**Triticum aestivum Tudor domain-containing protein (LOC123127794) [A0A3B6QF92]**

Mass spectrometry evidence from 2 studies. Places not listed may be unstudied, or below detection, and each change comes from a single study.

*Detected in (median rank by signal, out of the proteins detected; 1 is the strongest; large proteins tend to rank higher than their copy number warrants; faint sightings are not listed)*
• root; rank 1800 of 6100 (1 study)
• leaf; rank 2600 of 4100 (1 study)

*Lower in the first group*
• drought (20% PEG-6000, 8 days) vs control, in leaves of hydroponically grown wheat seedlings (cultivar Leningradskaya 6): 1.4x (n=3)